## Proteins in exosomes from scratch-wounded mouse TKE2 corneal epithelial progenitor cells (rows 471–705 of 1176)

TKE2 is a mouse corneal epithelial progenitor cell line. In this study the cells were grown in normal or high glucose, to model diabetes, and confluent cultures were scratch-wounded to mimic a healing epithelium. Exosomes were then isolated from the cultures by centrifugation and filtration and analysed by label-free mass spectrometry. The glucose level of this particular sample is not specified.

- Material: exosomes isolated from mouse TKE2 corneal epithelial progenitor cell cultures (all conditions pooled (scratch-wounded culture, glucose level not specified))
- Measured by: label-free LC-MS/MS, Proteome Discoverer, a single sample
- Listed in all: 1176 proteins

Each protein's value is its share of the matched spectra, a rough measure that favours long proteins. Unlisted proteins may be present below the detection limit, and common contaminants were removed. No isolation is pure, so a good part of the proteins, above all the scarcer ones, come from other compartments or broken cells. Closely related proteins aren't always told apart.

471. Dnm2 [550 ppm]
472. Mapk1 [550 ppm]
473. Pgm5 [550 ppm]
474. Uba3 [550 ppm]
475. Kars1 [550 ppm]
476. Gsta4 [550 ppm]
477. Cldn1 [550 ppm]
478. Ap2b1 [550 ppm]
479. Rpl13 [550 ppm]
480. Snrnp200 [550 ppm]
481. Capn1 [550 ppm]
482. Ruvbl2 [550 ppm]
483. Pgrmc1 [490 ppm]
484. Rps11 [490 ppm]
485. Atp6v0d1 [490 ppm]
486. Gstm5 [490 ppm]
487. Rab11b [490 ppm]
488. Vps4b [490 ppm]
489. Ptbp1 [490 ppm]
490. P4hb [490 ppm]
491. Capns1 [490 ppm]
492. Atp9a [490 ppm]
493. Dstn [490 ppm]
494. Pygl [490 ppm]
495. Gprc5a [490 ppm]
496. Pcsk2 [490 ppm]
497. Rps5 [490 ppm]
498. G3bp1 [490 ppm]
499. Nans [490 ppm]
500. Rplp2 [490 ppm]
501. Fhl1 [490 ppm]
502. Lamp1 [490 ppm]
503. Hnrnpd [490 ppm]
504. Hnrnpa3 [490 ppm]
505. Bub3 [490 ppm]
506. Septin9 [490 ppm]
507. Klrg2 [490 ppm]
508. Adam9 [490 ppm]
509. Kirrel1 [490 ppm]
510. Epb41l5 [490 ppm]
511. Nucb1 [490 ppm]
512. Tardbp [490 ppm]
513. Snx2 [490 ppm]
514. Nsfl1c [490 ppm]
515. Prpsap1 [490 ppm]
516. Cnn3 [490 ppm]
517. Uba2 [490 ppm]
518. Ap2a1 [490 ppm]
519. Rab5a [490 ppm]
520. Sec22b [490 ppm]
521. Eef1b [490 ppm]
522. Glud1 [490 ppm]
523. Capza2 [490 ppm]
524. Anxa5 [490 ppm]
525. Dnaja1 [490 ppm]
526. Ap2m1 [490 ppm]
527. Aldh9a1 [490 ppm]
528. Ppa1 [490 ppm]
529. Ola1 [490 ppm]
530. Rtcb [490 ppm]
531. Dync1li1 [490 ppm]
532. Llgl1 [490 ppm]
533. Tpm4 [490 ppm]
534. Ece1 [490 ppm]
535. Arhgef7 [490 ppm]
536. Carmil1 [490 ppm]
537. Ptk7 [490 ppm]
538. Flot1 [490 ppm]
539. Ubr4 [490 ppm]
540. Mthfd1 [490 ppm]
541. Uso1 [490 ppm]
542. Akap12 [490 ppm]
543. Lrba [490 ppm]
544. Psmd12 [490 ppm]
545. Ddx17 [490 ppm]
546. Mark2 [490 ppm]
547. Hspa2 [490 ppm]
548. Sh3gl1 [430 ppm]
549. Gpc4 [430 ppm]
550. Rpl19 [430 ppm]
551. Rpl23 [430 ppm]
552. Cd9 [430 ppm]
553. Actbl2 [430 ppm]
554. Lrp1 [430 ppm]
555. Uxs1 [430 ppm]
556. Acot7 [430 ppm]
557. Rras [430 ppm]
558. F3 [430 ppm]
559. Gna13 [430 ppm]
560. Psen1 [430 ppm]
561. Vps37c [430 ppm]
562. Hprt1 [430 ppm]
563. Hnrnpl [430 ppm]
564. Slc44a2 [430 ppm]
565. Ano6 [430 ppm]
566. Rps14 [430 ppm]
567. Abcc1 [430 ppm]
568. Usp5 [430 ppm]
569. Adamts1 [430 ppm]
570. Acads [430 ppm]
571. Slc44a1 [430 ppm]
572. Eif2s3x [430 ppm]
573. Papln [430 ppm]
574. Pcbp1 [430 ppm]
575. Tnpo3 [430 ppm]
576. Wnt10a [430 ppm]
577. Pfkm [430 ppm]
578. Suclg2 [430 ppm]
579. Srp54 [430 ppm]
580. Sec13 [430 ppm]
581. Tmed10 [430 ppm]
582. Arpc2 [430 ppm]
583. Tspan9 [430 ppm]
584. Tpt1 [430 ppm]
585. Rps6 [430 ppm]
586. Ranbp1 [430 ppm]
587. Atp1b2 [430 ppm]
588. Hnrnph1 [430 ppm]
589. Rab22a [430 ppm]
590. Cpne3 [430 ppm]
591. Kif1a [430 ppm]
592. Dctn1 [430 ppm]
593. Dld [430 ppm]
594. Ddx39b [430 ppm]
595. Vangl1 [430 ppm]
596. Cap1 [430 ppm]
597. Gipc1 [430 ppm]
598. Hnrnpul2 [430 ppm]
599. Flot2 [430 ppm]
600. Rhbdf1 [430 ppm]
601. Oxsr1 [430 ppm]
602. Park7 [430 ppm]
603. Napa [430 ppm]
604. Paics [430 ppm]
605. Plod2 [430 ppm]
606. Coro1c [430 ppm]
607. Glipr2 [370 ppm]
608. Rac3 [370 ppm]
609. H1-4 [370 ppm]
610. Tmem79 [370 ppm]
611. Prss23 [370 ppm]
612. Mbp [370 ppm]
613. Arpc5 [370 ppm]
614. Hnrnpab [370 ppm]
615. Aimp2 [370 ppm]
616. Cd55 [370 ppm]
617. Myadm [370 ppm]
618. Kpna2 [370 ppm]
619. Nutf2 [370 ppm]
620. Rab31 [370 ppm]
621. Rps26 [370 ppm]
622. Ube2n [370 ppm]
623. Cast [370 ppm]
624. Akr1b1 [370 ppm]
625. Slc2a1 [370 ppm]
626. Hnrnpa2b1 [370 ppm]
627. Eif6 [370 ppm]
628. Snap25 [370 ppm]
629. Rab1b [370 ppm]
630. Arf5 [370 ppm]
631. Pdap1 [370 ppm]
632. Tuba4a [370 ppm]
633. Tubb4a [370 ppm]
634. Psmd13 [370 ppm]
635. Atp6ap2 [370 ppm]
636. Gclc [370 ppm]
637. Rpl11 [370 ppm]
638. Plet1 [370 ppm]
639. Rps27 [370 ppm]
640. Cr1l [370 ppm]
641. Aldh7a1 [370 ppm]
642. Cs [370 ppm]
643. Wnk1 [370 ppm]
644. Ctnna2 [370 ppm]
645. Srgap2 [370 ppm]
646. Adgrl2 [370 ppm]
647. Itch [370 ppm]
648. Wasf2 [370 ppm]
649. Eno2 [370 ppm]
650. Cacna2d1 [370 ppm]
651. Exoc4 [370 ppm]
652. Ap3d1 [370 ppm]
653. Aprt [370 ppm]
654. Vim [370 ppm]
655. Tpm3 [370 ppm]
656. Ppib [370 ppm]
657. Adh5 [370 ppm]
658. Rab21 [370 ppm]
659. Pebp1 [370 ppm]
660. Ttll12 [370 ppm]
661. Npm1 [370 ppm]
662. Tpp2 [370 ppm]
663. Mvb12a [370 ppm]
664. Erbin [370 ppm]
665. Ankfy1 [370 ppm]
666. Sf3b1 [370 ppm]
667. Aldoc [370 ppm]
668. Lnpep [370 ppm]
669. Yes1 [370 ppm]
670. Ddb1 [370 ppm]
671. Dbnl [370 ppm]
672. Git1 [370 ppm]
673. Ppp2r2a [370 ppm]
674. Nap1l4 [370 ppm]
675. Naa15 [370 ppm]
676. Scfd1 [370 ppm]
677. Cpne1 [370 ppm]
678. Fermt2 [370 ppm]
679. Ago2 [370 ppm]
680. Asl [370 ppm]
681. Glrx3 [370 ppm]
682. Drg2 [370 ppm]
683. Plp2 [370 ppm]
684. Tjp1 [370 ppm]
685. Rab18 [370 ppm]
686. Rps6ka3 [370 ppm]
687. Cops3 [370 ppm]
688. Cavin1 [370 ppm]
689. Anxa8 [370 ppm]
690. Notch2 [370 ppm]
691. Efr3a [370 ppm]
692. Rpl8 [370 ppm]
693. Gmppa [370 ppm]
694. Idh3a [370 ppm]
695. Loxl4 [370 ppm]
696. Dnpep [370 ppm]
697. Psma4 [370 ppm]
698. Slc5a3 [370 ppm]
699. Scrn1 [370 ppm]
700. Cul2 [370 ppm]
701. Nptn [370 ppm]
702. Ist1 [370 ppm]
703. St13 [370 ppm]
704. Pdhb [370 ppm]
705. Ocrl [310 ppm]